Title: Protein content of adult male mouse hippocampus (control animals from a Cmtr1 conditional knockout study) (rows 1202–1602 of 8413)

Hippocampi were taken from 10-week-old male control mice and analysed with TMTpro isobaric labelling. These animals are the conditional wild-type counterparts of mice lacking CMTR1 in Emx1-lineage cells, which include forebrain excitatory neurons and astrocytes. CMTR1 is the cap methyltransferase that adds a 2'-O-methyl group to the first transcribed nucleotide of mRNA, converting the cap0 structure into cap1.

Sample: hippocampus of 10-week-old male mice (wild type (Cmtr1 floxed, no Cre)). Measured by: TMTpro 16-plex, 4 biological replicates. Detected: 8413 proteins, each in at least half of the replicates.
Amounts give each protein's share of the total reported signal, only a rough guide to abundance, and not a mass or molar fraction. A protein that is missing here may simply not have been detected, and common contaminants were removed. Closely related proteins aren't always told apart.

Arhgap39 [H7BX46]: 0.019%; Sart3 [Q9JLI8]: 0.019%; Maob [Q8BW75]: 0.019%; Dmd [P11531]: 0.019%; Ndufb9 [Q9CQJ8]: 0.019%; Rab5a [Q9CQD1]: 0.019%; Hcn1 [O88704]: 0.019%; Sh3kbp1 [Q8R550]: 0.019%; Ndufc2 [Q9CQ54]: 0.019%; Pgp [Q8CHP8]: 0.019%; Eftud2 [O08810]: 0.019%; Cul1 [Q9WTX6]: 0.019%; Srrm2 [Q8BTI8]: 0.019%; Prepl [Q8C167]: 0.019%; Mag [P20917]: 0.019%.
Stxbp6 [Q3TYA4]: 0.019%; Cyld [Z4YJJ5]: 0.019%; Hagh [Q99KB8]: 0.019%; Paics [Q9DCL9]: 0.019%; Rps8 [P62242]: 0.019%; Dlgap3 [B1AS06]: 0.019%; Ndrg3 [Q9QYF9]: 0.019%; Srsf3 [P84104]: 0.019%; Grm2 [Q14BI2]: 0.019%; Zzef1 [Q5SSH7]: 0.019%; Usp15 [Q8R5H1]: 0.019%; Eif3l [Q8QZY1]: 0.019%; Mark1 [Q8VHJ5]: 0.019%; Spr [Q64105]: 0.019%; Clstn1 [Q9EPL2]: 0.019%.
Rps7 [P62082]: 0.019%; Eif3d [O70194]: 0.019%; Taok1 [Q5F2E8]: 0.019%; Rpl24 [Q8BP67]: 0.019%; Zfr [O88532]: 0.019%; Trim2 [Q9ESN6]: 0.019%; Ubr1 [O70481]: 0.019%; Ahcyl2 [F8WGT1]: 0.019%; Rpl12 [P35979]: 0.019%; Lnpep [Q8C129]: 0.019%; Mtch2 [A2AFW6]: 0.019%; Dock3 [Q8CIQ7]: 0.019%; Pcdh9 [A0A0A6YWY8]: 0.019%; Rnmt [Q9D0L8]: 0.019%; D630045J12Rik [D3YTS3]: 0.019%.
Oga [Q9EQQ9]: 0.019%; Rps18 [P62270]: 0.019%; Hcfc1 [Q61191]: 0.019%; Gng2 [P63213]: 0.019%; Prex1 [Q69ZK0]: 0.019%; Olfm1 [Q8R357]: 0.019%; Prps1l3 [G3UXL2]: 0.019%; Xpo5 [Q924C1]: 0.019%; Rpl17 [Q9CPR4]: 0.019%; Itpka [Q8R071]: 0.019%; Pitpnc1 [Q8K4R4]: 0.019%; Hdgf [P51859]: 0.019%; Kit [P05532]: 0.018%; Hnrnpd [Q60668]: 0.018%; Pip4k2a [O70172]: 0.018%.
Pde1b [Q01065]: 0.018%; Nsfl1c [Q9CZ44]: 0.018%; Rhot1 [Q8BG51]: 0.018%; Pzp [Q61838]: 0.018%; Erc1 [F8VPM7]: 0.018%; Plcb4 [Q91UZ1]: 0.018%; Gpc4 [P51655]: 0.018%; Adgrl3 [D3YTW7]: 0.018%; Uba3 [Q8C878]: 0.018%; Cadm1 [Q8R5M8]: 0.018%; Rab35 [Q6PHN9]: 0.018%; Bpnt1 [A0A1B0GRV0]: 0.018%; Golga4 [Q91VW5]: 0.018%; Lactb [Q9EP89]: 0.018%; Herc1 [E9PZP8]: 0.018%.
Ndufb4 [Q9CQC7]: 0.018%; Ntm [D3Z396]: 0.018%; Synpr [Q8BGN8]: 0.018%; Mtch1 [Q791T5]: 0.018%; Sncb [Q91ZZ3]: 0.018%; Fubp1 [Q3TUE1]: 0.018%; Acaa2 [Q8BWT1]: 0.018%; Rpl13a [P19253]: 0.018%; Mark2 [Q05512]: 0.018%; Pdpr [Q7TSQ8]: 0.018%; Gart [Q64737]: 0.018%; Usp24 [E9PV45]: 0.018%; Asap2 [E9PX52]: 0.018%; Ctnna1 [P26231]: 0.018%; Fabp3 [P11404]: 0.018%.
Ndufa2 [Q9CQ75]: 0.018%; Srsf4 [Q542V3]: 0.018%; Oat [P29758]: 0.018%; Cacybp [Q9CXW3]: 0.018%; Ppa2 [Q91VM9]: 0.018%; Ankfy1 [Q810B6]: 0.018%; Elavl1 [P70372]: 0.018%; Dbnl [Q62418]: 0.018%; Rabl6 [Q5U3K5]: 0.018%; Cdh2 [P15116]: 0.018%; Plxnb1 [Q8CJH3]: 0.018%; Abhd12 [Q99LR1]: 0.018%; Fabp5 [Q05816]: 0.018%; Rpl29 [P47915]: 0.018%; Sec13 [Q9D1M0]: 0.018%.
Khdrbs3 [Q9R226]: 0.018%; Pea15 [Q62048]: 0.018%; Dnajc11 [Q5U458]: 0.018%; Osbpl6 [F8WIZ7]: 0.018%; Osbpl1a [Q91XL9]: 0.018%; Cacnb1 [A2A543]: 0.018%; Abhd16a [Q9Z1Q2]: 0.018%; Wars1 [P32921]: 0.018%; Serpina3k [A0A0R4J0I1]: 0.018%; Sorl1 [O88307]: 0.018%; Rimbp2 [A0A571BDA2]: 0.018%; Nomo1 [Q6GQT9]: 0.018%; Tbcb [Q9D1E6]: 0.018%; Arrb1 [Q8BWG8]: 0.018%; Vcpip1 [A0A0R4J0M9]: 0.018%.
Sort1 [Q6PHU5]: 0.018%; Tars1 [Q9D0R2]: 0.017%; Trim9 [Q8C7M3]: 0.017%; Ckap4 [Q8BMK4]: 0.017%; Vbp1 [P61759]: 0.017%; Hip1 [Q8VD75]: 0.017%; Srrt [Q99MR6]: 0.017%; Esyt2 [Q3TZZ7]: 0.017%; Pakap [F7AA26]: 0.017%; Tjp2 [A0A3B2WBH9]: 0.017%; Kcna1 [P16388]: 0.017%; G3bp2 [P97379]: 0.017%; Lmo7 [F6VG99]: 0.017%; Rasgrf1 [P27671]: 0.017%; Mtmr1 [Q9Z2C4]: 0.017%.
Cfl2 [P45591]: 0.017%; Pafah1b2 [Q61206]: 0.017%; FAM120A [Q6A0A9]: 0.017%; Homer3 [Q99JP6]: 0.017%; Appl1 [Q8K3H0]: 0.017%; Mif [P34884]: 0.017%; Acan [Q61282]: 0.017%; Appl2 [Q8K3G9]: 0.017%; Pccb [Q99MN9]: 0.017%; Tpm1 [Q8BP43]: 0.017%; Aldh1b1 [Q9CZS1]: 0.017%; Bzw1 [A0A087WQS2]: 0.017%; Ptma [P26350]: 0.017%; Mtatp8 [P03930]: 0.017%; Synrg [Q5SV85]: 0.017%.
Atrx [Q61687]: 0.017%; Diaph1 [E9PV41]: 0.017%; Smarca2 [H3BLH0]: 0.017%; Apeh [Q8R146]: 0.017%; Mia3 [A0A0R4J2D3]: 0.017%; Hectd1 [F8WIE5]: 0.017%; Reep5 [G3X8R0]: 0.017%; Pak3 [Q61036]: 0.017%; Myo1d [Q5SYD0]: 0.017%; Ddx19a [Q61655]: 0.017%; Syncrip [Q7TMK9]: 0.017%; Naxd [Q9CZ42]: 0.017%; Prmt5 [A0A0R4J049]: 0.017%; Eif5 [P59325]: 0.017%; Gfm1 [Q8K0D5]: 0.017%.
Fermt2 [Q8CIB5]: 0.017%; Kctd16 [Q5DTY9]: 0.017%; Vps50 [Q8CI71]: 0.017%; Nrxn2 [E9Q7X7]: 0.017%; Hsd17b10 [Q99N15]: 0.017%; Dctn4 [Q8CBY8]: 0.017%; Rbmx [Q9WV02]: 0.017%; Polr2a [A0A0R4J0V5]: 0.017%; Cttnbp2 [B9EJA2]: 0.017%; Fmn2 [Q9JL04]: 0.017%; Ptgr2 [Q8VDQ1]: 0.017%; Usp47 [A0A1L1SV73]: 0.017%; Ndufa4 [Q62425]: 0.017%; Nherf1 [P70441]: 0.017%; Ddost [O54734]: 0.017%.
Vps13d [B1ART2]: 0.017%; Ppp2r5c [Q60996]: 0.017%; Arhgap5 [P97393]: 0.017%; Cluh [A0A0R4J140]: 0.017%; Tbcd [Q8BYA0]: 0.017%; Nup93 [Q8BJ71]: 0.017%; Necab2 [Q91ZP9]: 0.017%; Camsap1 [A2AHC3]: 0.017%; Celf2 [Q9Z0H4]: 0.017%; Sh3glb1 [Q9JK48]: 0.017%; Prkcsh [O08795]: 0.017%; Cadm3 [Q99N28]: 0.017%; Rab39b [Q8BHC1]: 0.017%; Vps53 [Q8CCB4]: 0.017%; Acot1 [O55137]: 0.017%.
Acsl3 [Q9CZW4]: 0.017%; Rab12 [A2CG35]: 0.017%; Kif3a [P28741]: 0.017%; Nlgn2 [Q69ZK9]: 0.017%; Smarca5 [Q91ZW3]: 0.017%; Pip4k2c [Q91XU3]: 0.017%; Acin1 [Q9JIX8]: 0.017%; Chordc1 [Q9D1P4]: 0.017%; Micu3 [Q9CTY5]: 0.017%; Ran [P62827]: 0.017%; Slc4a8 [Q8JZR6]: 0.017%; Pgls [Q9CQ60]: 0.017%; Nmral1 [D3YU12]: 0.017%; Ttc7b [A0A1Y7VL44]: 0.017%; Tomm34 [Q9CYG7]: 0.017%.
Ndufa8 [Q9DCJ5]: 0.016%; Kpna4 [O35343]: 0.016%; Gss [P51855]: 0.016%; Dync1li2 [Q6PDL0]: 0.016%; Slc44a2 [Q8BY89]: 0.016%; Chchd6 [Q91VN4]: 0.016%; Cul2 [Q9D4H8]: 0.016%; Cltb [Q6IRU5]: 0.016%; Smap1 [Q91VZ6]: 0.016%; Rab21 [P35282]: 0.016%; Csrp1 [P97315]: 0.016%; Eif4g2 [G3XA17]: 0.016%; Sorbs2 [Q3UTJ2]: 0.016%; Nova2 [A0A1W2P872]: 0.016%; Srsf7 [Q8BL97]: 0.016%.
Ndufb11 [O09111]: 0.016%; Apmap [Q9D7N9]: 0.016%; Larp1 [Z4YJT3]: 0.016%; Ppp6r3 [G5E8R4]: 0.016%; Nceh1 [Q8BLF1]: 0.016%; Sub1 [P11031]: 0.016%; Ppp6r2 [A0A5F8MQ25]: 0.016%; Ndrg4 [Q8BTG7]: 0.016%; Impact [O55091]: 0.016%; Map2k6 [P70236]: 0.016%; Spag9 [Q58A65]: 0.016%; Gucy1a2 [F8VQK3]: 0.016%; Srp72 [F8VQC1]: 0.016%; Slc12a2 [E9QM38]: 0.016%; Lcmt1 [A0A0U1RNF2]: 0.016%.
Fn3krp [Q8K274]: 0.016%; Anxa2 [P07356]: 0.016%; Ptpra [Q91V35]: 0.016%; Tecr [Q52L67]: 0.016%; Eif4a1 [P60843]: 0.016%; Etfa [Q99LC5]: 0.016%; Vps4b [P46467]: 0.016%; Tmed10 [Q9D1D4]: 0.016%; Nisch [Q80TM9]: 0.016%; Chchd3 [Q9CRB9]: 0.016%; Kctd12 [A0A0R4J2B2]: 0.016%; Ipo9 [E9QKZ2]: 0.016%; Snrpa [Q62189]: 0.016%; Ube3a [O08759]: 0.016%; Ndufa6 [Q9CQZ5]: 0.016%.
Eif3e [P60229]: 0.016%; Sms [P97355]: 0.016%; Pdcd6 [P12815]: 0.016%; Rabggta [Q9JHK4]: 0.016%; Arhgef9 [Q3UTH8]: 0.016%; Acsl4 [Q9QUJ7]: 0.016%; Dmxl1 [F8WGX5]: 0.016%; Mtx2 [O88441]: 0.016%; Gapvd1 [Q6PAR5]: 0.016%; Gldc [Q91W43]: 0.016%; Mpp3 [Q6XE40]: 0.016%; Hadh [Q61425]: 0.016%; Atp9a [Q8C288]: 0.016%; Eif4a3 [Q91VC3]: 0.016%; Aldh1a1 [P24549]: 0.016%.
Birc6 [O88738]: 0.016%; Drg2 [Q9QXB9]: 0.016%; Dgkh [D3YXJ0]: 0.016%; Arpc5l [Q9D898]: 0.016%; Diras2 [Q5PR73]: 0.016%; Polr2b [Q8CFI7]: 0.016%; Exoc7 [O35250]: 0.016%; Acadm [P45952]: 0.016%; Prpf40a [A0A6Q6PUT5]: 0.016%; Supt16 [G3X956]: 0.016%; Acsf2 [Q8VCW8]: 0.016%; Syngr3 [Q8R191]: 0.016%; Dock1 [Q8BUR4]: 0.016%; Cenpv [Q9CXS4]: 0.016%; Pacsin2 [Q9WVE8]: 0.016%.
Psmb1 [O09061]: 0.016%; Trappc8 [A0A286YCX6]: 0.016%; Pam [F8VQA4]: 0.016%; Uchl3 [Q9JKB1]: 0.016%; Rap1gap2 [Q5SVL6]: 0.016%; Safb [D3YXK2]: 0.016%; App [A0A2I3BQZ9]: 0.016%; Vps11 [Q91W86]: 0.016%; Nploc4 [P60670]: 0.016%; Cadps2 [Q8BYR5]: 0.016%; Vps33b [P59016]: 0.016%; Tomm40 [Q9QYA2]: 0.016%; Usp11 [Q99K46]: 0.016%; Stxbp5 [D3Z079]: 0.016%; Map3k5 [O35099]: 0.016%.
Wdr44 [Q6NVE8]: 0.016%; Setd7 [Q8VHL1]: 0.016%; Kcnd2 [Q9Z0V2]: 0.016%; Ahi1 [E9QP54]: 0.016%; Syt3 [G3X9Y1]: 0.016%; Wipf3 [P0C7L0]: 0.016%; Sphkap [E9PUC4]: 0.016%; Arf5 [P84084]: 0.016%; Tmem30a [Q8VEK0]: 0.016%; Ruvbl1 [P60122]: 0.015%; Nckipsd [Q9ESJ4]: 0.015%; Tm9sf2 [P58021]: 0.015%; Vcam1 [P29533]: 0.015%; Srr [Q9QZX7]: 0.015%; Arl8a [Q8VEH3]: 0.015%.
Clmn [Q8C5W0]: 0.015%; Lrrc59 [Q922Q8]: 0.015%; Selenbp1 [P17563]: 0.015%; Tanc1 [E9QAF9]: 0.015%; Rangap1 [P46061]: 0.015%; Bag6 [Q9Z1R2]: 0.015%; Rps24 [P62849]: 0.015%; Pepd [Q11136]: 0.015%; Psma6 [Q9QUM9]: 0.015%; Lrrc4b [P0C192]: 0.015%; Pmm1 [O35621]: 0.015%; Pycr2 [Q922Q4]: 0.015%; Etl4 [E9QAU4]: 0.015%; Farsa [Q8C0C7]: 0.015%; Rpl27 [P61358]: 0.015%.
Elp1 [Q7TT37]: 0.015%; Atp6v0c [P63082]: 0.015%; Ica1 [D3Z118]: 0.015%; Tdrkh [A0A0G2JFB2]: 0.015%; Thumpd1 [Q99J36]: 0.015%; Tcerg1 [Q8CGF7]: 0.015%; Atp6v1f [Q9D1K2]: 0.015%; Vwa5a [Q99KC8]: 0.015%; Tmx3 [Q8BXZ1]: 0.015%; Eml2 [Q7TNG5]: 0.015%; Fbxl16 [A2RT62]: 0.015%; Ttll12 [Q3UDE2]: 0.015%; Ddx42 [Q810A7]: 0.015%; Ndufs4 [Q9CXZ1]: 0.015%; Ilf2 [Q9CXY6]: 0.015%.
Naxe [Q8K4Z3]: 0.015%; Asah1 [Q9WV54]: 0.015%; Fmnl2 [A2APV2]: 0.015%; Snx4 [Q91YJ2]: 0.015%; Pals1 [Q9JLB2]: 0.015%; Rbm14 [Q8C2Q3]: 0.015%; Qki [Q9QYS9]: 0.015%; Phactr1 [Q2M3X8]: 0.015%; Son [H9KV00]: 0.015%; Dhrs1 [Q99L04]: 0.015%; Septin4 [P28661]: 0.015%; Vac14 [Q80WQ2]: 0.015%; Pik3r4 [Q8VD65]: 0.015%; Them6 [Q80ZW2]: 0.015%; Pnpt1 [Q8K1R3]: 0.015%.
Atp5f1e [P56382]: 0.015%; Cryz [P47199]: 0.015%; Inpp5f [Q8CDA1]: 0.015%; L2hgdh [Q91YP0]: 0.015%; Grhpr [Q91Z53]: 0.015%; Dnaja4 [Q9JMC3]: 0.015%; Dnajb4 [Q9D832]: 0.015%; Grpel1 [Q99LP6]: 0.015%; Camkk2 [Q8C078]: 0.015%; Spg7 [D3YZN4]: 0.015%; Begain [F8WIG2]: 0.015%; Efl1 [Q8C0D5]: 0.015%; Wnk1 [P83741]: 0.015%; Scn2b [Q56A07]: 0.015%; Map2k2 [Q91YS7]: 0.015%.
Ndufa5 [Q9CPP6]: 0.015%; Snrpd2 [P62317]: 0.015%; Gnl1 [P36916]: 0.015%; Brsk2 [G3UWV4]: 0.015%; Ccdc22 [Q9JIG7]: 0.015%; Mpc2 [Q9D023]: 0.015%; Arhgef11 [Q68FM7]: 0.015%; Snx5 [Q9D8U8]: 0.015%; Cdh13 [Q9WTR5]: 0.015%; Psmb2 [Q9R1P3]: 0.015%; Cpne2 [P59108]: 0.015%; Slc25a25 [A2ASZ8]: 0.015%; Ddx17 [Q501J6]: 0.015%; Prickle2 [A7YQ68]: 0.015%; Psme1 [P97371]: 0.015%.
Elfn2 [Q68FM6]: 0.015%; Washc2 [Q6PGL7]: 0.015%; Ablim2 [E9Q4K0]: 0.015%; Uba5 [Q8VE47]: 0.015%; Rab6b [P61294]: 0.015%; Lrp1b [Q9JI18]: 0.015%; Pgam5 [Q8BX10]: 0.015%; Ptbp2 [Q91Z31]: 0.015%; Tbc1d8b [A3KGB4]: 0.015%; Rps6ka5 [Q8C050]: 0.015%; Cd81 [P35762]: 0.015%.